== HCCS – holocytochrome c synthase, Sus scrofa ==

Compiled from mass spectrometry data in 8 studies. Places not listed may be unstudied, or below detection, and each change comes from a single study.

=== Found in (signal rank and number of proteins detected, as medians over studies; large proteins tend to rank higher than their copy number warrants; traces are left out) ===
  anterior pituitary cells	no. 1500 of 6400 (1 study)
  left ventricle	no. 1600 of 5000 (1 study)
  stomach fundus	no. 1100 of 2400 (1 study)
  heart left ventricle	no. 1500 of 3500 (1 study)
  right ventricle	no. 2000 of 5000 (1 study)
  left atrium	no. 2400 of 5200 (1 study)
  liver	no. 2700 of 5600 (1 study)
  right atrium	no. 2800 of 5200 (1 study)
  longissimus dorsi muscle	no. 3000 of 5100 (1 study)
  pancreatic ductal organoids	no. 4300 of 8300 (1 study)
  lung	no. 4100 of 6100 (1 study)

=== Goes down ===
  6 months vs 0 months old, large-body Lijiang pigs, in longissimus dorsi muscle of large-body Lijiang pigs: 1.6-fold (n=3)
  6 months vs 0 months old, small-body Lijiang pigs, in longissimus dorsi muscle of small-body Lijiang pigs: 1.6-fold (n=3)